Os05g0490800, Proteasome subunit alpha type in Oryza sativa

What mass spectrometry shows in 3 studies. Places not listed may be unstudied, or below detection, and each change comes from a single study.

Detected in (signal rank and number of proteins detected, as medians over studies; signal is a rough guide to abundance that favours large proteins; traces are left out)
- leaf [no. 2600 of 8200 (2 studies, 420 to 4700)]
- shoot [no. 2500 of 4300 (1 study)]
- shoot (Oryza sativa with Rhizoctonia solani) [no. 2600 of 4300 (1 study)]